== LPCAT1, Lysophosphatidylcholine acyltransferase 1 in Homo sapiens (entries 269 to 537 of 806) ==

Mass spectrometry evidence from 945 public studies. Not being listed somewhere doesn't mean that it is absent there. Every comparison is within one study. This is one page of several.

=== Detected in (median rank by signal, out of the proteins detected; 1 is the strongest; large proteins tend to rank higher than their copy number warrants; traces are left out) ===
- NB1 cells — no. 2800 of 8300 (2 studies, 2700 to 2900)
- low-density neutrophils — no. 1700 of 3100 (1 study)
- CD8+ T cells — no. 1700 of 2900 (1 study)
- activated CD4+ T cells — no. 1800 of 3400 (1 study)
- lung endothelial cells — no. 2800 of 8500 (1 study)
- HEK293T cells — no. 2300 of 5600 (36 studies, middle half 1700 to 2700)
- MUTZ-3 cells — no. 2000 of 4200 (1 study)
- SIG-M5 cells — no. 2400 of 5800 (1 study)
- hTERT RPE-1 cells — no. 2700 of 7800 (2 studies, 1900 to 3500)
- SK-N-BE(2)-C cells — no. 2100 of 4700 (1 study)
- bile duct — no. 2100 of 4600 (1 study)
- NCI-H292 cells — no. 2400 of 6000 (1 study)
- endothelial cells — no. 2000 of 4300 (1 study)
- KG-1a cells — no. 2400 of 6000 (1 study)
- hESC-derived organoids — no. 2600 of 7200 (1 study)
- HFFF-TERT fibroblasts (Homo sapiens with Human betaherpesvirus 5) — no. 2700 of 7800 (1 study)
- H9 embryonic stem cells — no. 2100 of 4600 (1 study)
- cortical neurons — no. 1400 of 2200 (1 study)
- K562 cells — no. 2600 of 7100 (14 studies, middle half 2300 to 3400)
- IMR-90 cells — no. 2700 of 7500 (1 study)
- brain endothelial cells — no. 2900 of 8500 (1 study)
- DLD-1 cells — no. 2300 of 5600 (6 studies, 770 to 2800)
- K029A cells — no. 2500 of 6600 (1 study)
- CD3+ T cells — no. 1700 of 3100 (1 study)
- HSC-6 cells — no. 1800 of 3200 (1 study)
- MM.1S cells — no. 2400 of 5600 (8 studies, middle half 2000 to 2900)
- perirhinal cortex — no. 2200 of 4900 (1 study)
- synovial membrane — no. 2600 of 7000 (1 study)
- T-ALL cells — no. 2700 of 7500 (1 study)
- SK-OV-3 cells — no. 2100 of 4400 (4 studies, 1700 to 2500)
- HFF-1 cells (Homo sapiens with Human betaherpesvirus 5) — no. 2200 of 5100 (1 study)
- LP-1 cells — no. 2800 of 8100 (1 study)
- cancer-associated fibroblasts — no. 2500 of 6400 (1 study)
- sputum — no. 1600 of 2600 (1 study)
- HEK293 Flp-In cells — no. 2900 of 8400 (1 study)
- ovarian carcinoma — no. 2100 of 4400 (1 study)
- patient-derived glioblastoma cells — no. 2000 of 4100 (1 study)
- low-grade serous ovarian carcinoma cell lines — no. 2400 of 5500 (1 study)
- A549 cells — no. 2600 of 6500 (23 studies, middle half 2100 to 3200)
- podocytes — no. 1700 of 2900 (1 study)
- U937 cells — no. 2500 of 5800 (5 studies, 1100 to 2600)
- A549-ACE2 cells (Homo sapiens with Severe acute respiratory syndrome-related coronavirus) — no. 2400 of 5700 (1 study)
- MIA PaCa-2 cells — no. 2500 of 6100 (8 studies, middle half 2200 to 2700)
- SCC61 cells — no. 1900 of 3300 (1 study)
- MNT-1 cells — no. 2500 of 5800 (2 studies, 1400 to 3600)
- mature monocyte-derived dendritic cells (Homo sapiens with human herpesvirus 1) — no. 2000 of 3800 (1 study)
- OCI-Ly1 cells — no. 2900 of 7900 (1 study)
- Expi293F cells — no. 1900 of 3400 (1 study)
- intrahepatic cholangiocarcinoma cell lines — no. 1700 of 2700 (1 study)
- prostate tumor orthograft (Homo sapiens with Mus musculus) — no. 1800 of 3000 (1 study)
- MCF7-TR cells — no. 1900 of 3100 (1 study)
- T cells — no. 2300 of 4800 (4 studies, 1900 to 3600)
- naive pluripotent stem cells — no. 2200 of 4300 (1 study)
- lymphoma cell lines — no. 3200 of 9100 (1 study)
- A549 cells (Homo sapiens with Simian adenovirus Y25 with Severe acute respiratory syndrome coronavirus 2) — no. 2700 of 6400 (1 study)
- AMO-1 cells — no. 2400 of 5300 (1 study)
- SU-DIPGXIII cells — no. 1700 of 2600 (1 study)
- MDA-MB-415 cells — no. 2100 of 4000 (1 study)
- UPMD2 cells — no. 1900 of 3200 (1 study)
- iPSC-derived microglia — no. 2700 of 6700 (2 studies, 2500 to 3000)
- U251 cells — no. 2500 of 5400 (3 studies, 2100 to 2600)
- kidney tubular epithelial cells — no. 3200 of 9200 (1 study)
- 1321N1 cells — no. 3500 of 11000 (1 study)
- OKF6/TERT1 cells — no. 2200 of 4100 (1 study)
- KM12SM cells — no. 2800 of 6700 (1 study)
- HFFF2 cells — no. 2800 of 6700 (1 study)
- monocytes — no. 2000 of 3400 (2 studies, 1300 to 2600)
- 293T cells — no. 2900 of 7600 (1 study)
- WM239A cells — no. 2900 of 7200 (1 study)
- SH-SY5Y cells — no. 2900 of 7500 (12 studies, middle half 2600 to 3400)
- MV4-11 cells — no. 2600 of 6000 (5 studies, 2400 to 3700)
- pancreatic duct-like organoids — no. 2400 of 5200 (2 studies, 2400 to 2500)
- RMG-1 cells — no. 1700 of 2500 (1 study)
- HUVEC — no. 2800 of 6500 (5 studies, 880 to 3100)
- A549 cells (Homo sapiens with Severe acute respiratory syndrome coronavirus 2) — no. 2600 of 6000 (2 studies, 2600 to 2700)
- pelvis bone marrow — no. 2500 of 5500 (1 study)
- iPSC-derived astrocytes — no. 2800 of 6800 (4 studies, 1100 to 4000)
- HMC3 cells — no. 3100 of 8100 (2 studies, 2900 to 3300)
- coronary artery endothelial cells — no. 2200 of 3900 (2 studies, 1900 to 2400)
- H4 cells — no. 2500 of 5100 (1 study)
- liver endothelial cells — no. 3200 of 8400 (1 study)
- BT40 cells — no. 2300 of 4600 (1 study)
- A549-ACE2 cells — no. 2600 of 5700 (3 studies, 2600 to 3600)
- 293T cells (Homo sapiens with Severe acute respiratory syndrome coronavirus 2) — no. 3000 of 7600 (1 study)
- DKFZ-BT40 cells — no. 2600 of 5600 (1 study)
- MRC-5 cells (Homo sapiens with Simian adenovirus Y25 with Severe acute respiratory syndrome coronavirus 2) — no. 2700 of 5900 (1 study)
- A549-ACE2 cells (Homo sapiens with Severe acute respiratory syndrome coronavirus 2) — no. 2600 of 5700 (3 studies, 2500 to 3500)
- pluripotent stem cell-derived neurons — no. 2200 of 4100 (1 study)
- PNT1A cells — no. 2500 of 5300 (1 study)
- neutrophils — no. 2000 of 3200 (3 studies, 1800 to 2200)
- differentiated neurons — no. 2000 of 3200 (1 study)
- fibroblasts (Homo sapiens with Human betaherpesvirus 5) — no. 2900 of 6900 (1 study)
- Calu-3 cells — no. 3000 of 7400 (2 studies, 2900 to 3200)
- NLF cells — no. 2100 of 3600 (1 study)
- A375R cells — no. 2600 of 5600 (1 study)
- HT-29 cells — no. 3000 of 7500 (5 studies, 1600 to 4400)
- Hs 578T cells — no. 2700 of 5800 (1 study)
- HepG2 cells — no. 2800 of 6400 (18 studies, middle half 2300 to 3400)
- entorhinal cortex — no. 2500 of 4800 (1 study)
- dentate gyrus — no. 2500 of 4900 (1 study)
- HPNE cells — no. 2500 of 4900 (1 study)
- peripheral blood leukemia cells — no. 2700 of 5600 (3 studies, 2300 to 3000)
- MRC-5 cells — no. 2400 of 4700 (2 studies, 2100 to 2800)
- JeKo-1 cells — no. 2700 of 5500 (1 study)
- U2OS cells — no. 2800 of 5900 (16 studies, middle half 2200 to 3200)
- diffuse intrinsic pontine glioma cells — no. 2100 of 3300 (1 study)
- peripheral blood mononuclear cells — no. 2800 of 6100 (4 studies, 1600 to 3800)
- synovial fibroblasts — no. 2800 of 6000 (1 study)
- Burkitt lymphoma tumor — no. 2500 of 4900 (1 study)
- internal thoracic artery endothelial cells — no. 2000 of 3000 (1 study)
- renal proximal tubular epithelial cells — no. 3100 of 7500 (1 study)
- pancreatic cancer cell lines — no. 2100 of 3500 (1 study)
- renal proximal tubular epithelial cells (Homo sapiens with BK polyomavirus) — no. 3100 of 7500 (1 study)
- 22Rv1 cells — no. 2600 of 5200 (5 studies, 970 to 2900)
- pancreatic neuroendocrine neoplasm — no. 3000 of 7000 (1 study)
- SNU-423 cells — no. 2900 of 6600 (1 study)
- skin fibroblasts — no. 2500 of 4600 (4 studies, 1600 to 4100)
- MEL202 R625G-DEG cells — no. 3200 of 7900 (1 study)
- monocyte-derived mature dendritic cells — no. 2300 of 3900 (1 study)
- UM-UC-3 cells — no. 2300 of 4100 (2 studies, 1500 to 3200)
- Caco-2 cells — no. 3000 of 6800 (3 studies, 2600 to 3400)
- induced regulatory T cells — no. 2200 of 3500 (1 study)
- CD4+CCR6+ T cells — no. 2600 of 5000 (1 study)
- Jurkat cells — no. 3000 of 6700 (12 studies, middle half 2300 to 3500)
- HMEC-1 cells — no. 2100 of 3300 (1 study)
- LPS141 cells — no. 3000 of 6600 (1 study)
- SK-N-BE(2) cells — no. 3000 of 6600 (2 studies, 2700 to 3200)
- SeAx cells — no. 2200 of 3500 (1 study)
- monocyte-derived macrophages — no. 2800 of 5800 (5 studies, 2100 to 4000)
- keratinocytes — no. 2300 of 4000 (3 studies, 1800 to 2800)
- T24 cells — no. 2800 of 5700 (3 studies, 1400 to 3000)
- A375 cells — no. 2900 of 6000 (11 studies, middle half 2400 to 3100)
- Panc-1 cells — no. 3000 of 6600 (5 studies, 1500 to 3400)
- pleura — no. 2700 of 5500 (1 study)
- A2780 cells — no. 3200 of 7300 (3 studies, 2900 to 4700)
- NCI-H1650 cells — no. 2100 of 3300 (1 study)
- KBM-7 cells — no. 3200 of 7500 (1 study)
- intestinal organoid monolayers (Homo sapiens with microbial community) — no. 3000 of 6300 (1 study)
- KGN cells — no. 2400 of 4200 (2 studies, 2200 to 2600)
- brainstem organoids — no. 2000 of 3000 (1 study)
- iPSC-derived midbrain dopaminergic neurons — no. 3100 of 6800 (2 studies, 1400 to 4700)
- SW480 cells — no. 3100 of 6900 (7 studies, 1800 to 4400)
- HaCaT cells — no. 3400 of 8400 (3 studies, 2100 to 3800)
- tonsil — no. 2600 of 5000 (1 study)
- MOLT-4 cells — no. 2800 of 5600 (2 studies, 2700 to 2900)
- colorectal cancer organoids — no. 3000 of 6200 (3 studies, 1600 to 3000)
- iPSC-derived cardioids — no. 2600 of 4600 (1 study)
- iPSC-derived podocytes — no. 2200 of 3400 (1 study)
- OCI-AML5 cells — no. 2900 of 5900 (1 study)
- Calu-3 cells (Homo sapiens with Severe acute respiratory syndrome coronavirus 2) — no. 3300 of 7400 (3 studies, 2800 to 3400)
- Ramos cells — no. 3100 of 6600 (3 studies, 1500 to 3500)
- induced hepatocytes — no. 2900 of 5900 (1 study)
- aortic smooth muscle cells — no. 2800 of 5300 (1 study)
- cerebral cortex — no. 3000 of 6200 (2 studies, 2900 to 3100)
- CA1 region of hippocampus — no. 2800 of 5300 (1 study)
- IGROV1 cells — no. 2800 of 5200 (1 study)
- SK-N-BE(2) cells (Homo sapiens with Human alphaherpesvirus 3) — no. 2900 of 5600 (1 study)
- Huh7 xenograft tumor (Homo sapiens with Mus musculus) — no. 2600 of 4400 (1 study)
- AGS cells — no. 2800 of 5300 (3 studies)
- BEAS-2B cells — no. 2800 of 5100 (2 studies, 450 to 5200)
- Huh7 cells — no. 3300 of 7300 (8 studies, middle half 2300 to 4000)
- THP-1 macrophages — no. 2900 of 5500 (4 studies, 2600 to 3800)
- foreskin fibroblasts — no. 2800 of 5100 (2 studies, 1400 to 4300)
- SaOS-2 cells — no. 3300 of 7000 (1 study)
- SW1463 cells — no. 3700 of 8600 (1 study)
- HFF-1 cells — no. 3400 of 7200 (2 studies, 2400 to 4400)
- HEL92.1.7 cells — no. 3000 of 5800 (1 study)
- lentoid bodies — no. 3700 of 8700 (1 study)
- Caco-2 cells (Homo sapiens with Severe acute respiratory syndrome coronavirus 2) — no. 3200 of 6300 (2 studies, 3000 to 3300)
- cultured adipocytes — no. 3100 of 6000 (1 study)
- pericytes — no. 3200 of 6500 (1 study)
- ML-2 cells — no. 3100 of 5800 (1 study)
- HFFF-TERT fibroblasts — no. 3000 of 5700 (1 study)
- monocyte-derived mature dendritic cells (Homo sapiens with Human alphaherpesvirus 2) — no. 2500 of 3900 (1 study)
- SKOV3-IP1 cells — no. 3200 of 6300 (1 study)
- kidney — no. 3200 of 6400 (1 study)
- JHOC-5 cells — no. 3300 of 6900 (2 studies, 3000 to 3700)
- KMS-34 cells — no. 2800 of 4700 (1 study)
- mammary xenograft tumor (Homo sapiens with Mus musculus) — no. 3600 of 8100 (1 study)
- MEG-01 cells — no. 3500 of 7300 (2 studies, 3200 to 3700)
- H460 cells — no. 3300 of 6500 (1 study)
- endothelial colony forming cells — no. 3700 of 8300 (1 study)
- Hep3B2.1-7 cells — no. 3300 of 6600 (1 study)
- craniopharyngioma — no. 2500 of 3600 (1 study)
- hippocampus — no. 3000 of 5300 (1 study)
- fibroblasts — no. 3400 of 6800 (5 studies, 1200 to 4000)
- Huh7 cells (Homo sapiens with Severe acute respiratory syndrome coronavirus 2) — no. 3200 of 5900 (2 studies, 2300 to 4100)
- NBL-S cells — no. 2600 of 3900 (1 study)
- HFFF-TERT fibroblasts (Homo sapiens with Vaccinia virus) — no. 3200 of 5800 (1 study)
- NALM-6 cells — no. 3800 of 8100 (1 study)
- DAOY cells — no. 3200 of 5900 (2 studies, 3100 to 3300)
- Panc 10.05 cells — no. 3100 of 5500 (1 study)
- bone marrow mesenchymal stromal cells — no. 3200 of 5800 (1 study)
- liver — no. 3400 of 6300 (2 studies, 1200 to 5500)
- skin organoid epidermis — no. 3600 of 7100 (1 study)
- VCaP cells — no. 3400 of 6300 (2 studies, 3300 to 3400)
- urothelial tumor cells — no. 2600 of 3700 (1 study)
- 1BR3-hTERT cells — no. 3700 of 7400 (1 study)
- pancreatic stellate cells — no. 2800 of 4200 (1 study)
- BLM cells — no. 3800 of 7700 (1 study)
- stem cell-derived islets — no. 2900 of 4700 (1 study)
- ovarian tumor — no. 3700 of 7300 (3 studies, 1700 to 4000)
- KM12 cells — no. 3200 of 5500 (2 studies, 2900 to 3400)
- cardiac fibroblasts — no. 2700 of 3900 (1 study)
- pancreatic islets — no. 3300 of 5800 (2 studies, 2500 to 4000)
- breast — no. 3500 of 6600 (2 studies, 3300 to 3700)
- placenta barrier model — no. 3600 of 7000 (1 study)
- TEX cells — no. 3600 of 6800 (1 study)
- intermediate monocytes — no. 2800 of 4100 (1 study)
- pancreas — no. 3500 of 6400 (2 studies)
- NIH:OVCAR-3 cells — no. 3100 of 4900 (1 study)
- OVSAHO cells — no. 3100 of 5000 (1 study)
- MelJuSo cells — no. 3600 of 6700 (1 study)
- colon mucosa — no. 3100 of 4900 (1 study)
- SNU-387 cells — no. 3500 of 6300 (2 studies, 3400 to 3600)
- adrenal gland — no. 3500 of 6300 (1 study)
- frontal cortex — no. 2900 of 4100 (3 studies, 2100 to 4300)
- temporal cortex — no. 3100 of 4800 (2 studies, 2800 to 3300)
- urothelial cells — no. 3900 of 7500 (1 study)
- kidney organoids — no. 2900 of 4200 (1 study)
- BJ-5ta cells — no. 3600 of 6400 (1 study)
- melanoma — no. 3800 of 7400 (2 studies, 3200 to 4500)
- HepAD38 cells — no. 3000 of 4400 (1 study)
- TIG-3 cells — no. 3700 of 6700 (1 study)
- N/TERT keratinocytes — no. 3100 of 4700 (1 study)
- urothelial cells (Homo sapiens with BK polyomavirus) — no. 3900 of 7500 (1 study)
- ARPE-19 cells — no. 3600 of 6600 (2 studies, 3300 to 4000)
- bronchial epithelial cells — no. 3300 of 5500 (1 study)
- white matter — no. 3800 of 6900 (1 study)
- MD55A3 cells — no. 4000 of 7700 (1 study)
- head and neck squamous cell carcinoma tumor — no. 4400 of 9200 (1 study)
- EA.hy926 cells — no. 4100 of 7900 (2 studies, 3900 to 4200)
- colon organoids — no. 3400 of 5400 (2 studies, 2300 to 4400)
- liver metastasis — no. 3800 of 7000 (1 study)
- bronchial epithelial cells (Homo sapiens with Severe acute respiratory syndrome coronavirus 2) — no. 3400 of 5400 (1 study)
- bone marrow mesenchymal stem cells — no. 3400 of 5500 (2 studies, 2500 to 4300)
- colorectal adenoma — no. 3600 of 6300 (2 studies, 3300 to 4000)
- brain organoids (Homo sapiens with Oropouche virus) — no. 3300 of 5200 (1 study)
- fibroblasts (Homo sapiens with Murine respirovirus) — no. 4000 of 7300 (1 study)
- HEL cells — no. 3400 of 5500 (1 study)
- jejunal mucosa — no. 3700 of 6400 (1 study)
- pericytes (Homo sapiens with Human immunodeficiency virus 1 with Severe acute respiratory syndrome coronavirus 2) — no. 3700 of 6500 (1 study)
- high-grade glioma — no. 3200 of 4600 (1 study)
- bronchial epithelial cells (Homo sapiens with Severe acute respiratory syndrome-related coronavirus) — no. 3400 of 5400 (1 study)
- tumor — no. 3700 of 6200 (1 study)
- pericytes (Homo sapiens with Severe acute respiratory syndrome coronavirus 2) — no. 3800 of 6500 (1 study)
- Huh7 cells (Homo sapiens with MERS coronavirus) — no. 3900 of 6900 (1 study)
- skin — no. 3200 of 4700 (1 study)
- iPSC-derived myoblasts — no. 3600 of 5700 (1 study)
- prostate cancer organoids — no. 4000 of 7100 (1 study)
- KM12L4a cells — no. 3600 of 5600 (1 study)
- HaCaT cells (Homo sapiens with Human alphaherpesvirus 1) — no. 3600 of 5800 (1 study)
- articular chondrocytes — no. 4100 of 7200 (1 study)
- luminal progenitor cells — no. 3700 of 5800 (1 study)
- vertebra bone marrow — no. 3600 of 5400 (1 study)
- AsPC-1 cells — no. 4000 of 6700 (1 study)
- MOLM-13 cells — no. 3700 of 5800 (3 studies, 1500 to 4200)
- EOL-1 cells — no. 3700 of 5900 (1 study)
- colorectal tumor — no. 4400 of 8000 (2 studies, 2700 to 6100)
- fibroblasts (Homo sapiens with human cytomegalovirus) — no. 4000 of 6600 (1 study)
- osteosarcoma cells — no. 4200 of 7100 (1 study)
- skin tumor — no. 4100 of 6500 (1 study)
- colon — no. 3900 of 5800 (2 studies, 3300 to 4500)
- CD34+ hematopoietic stem/progenitor cells — no. 4300 of 7000 (1 study)
- iPSC-derived retinal pigment epithelium — no. 4500 of 7600 (1 study)
- Ewing sarcoma cells — no. 4400 of 7300 (1 study)
- thoracic aorta — no. 4300 of 6800 (1 study)
- jejunal enterocytes — no. 4100 of 6200 (1 study)
- microglia — no. 4400 of 7200 (1 study)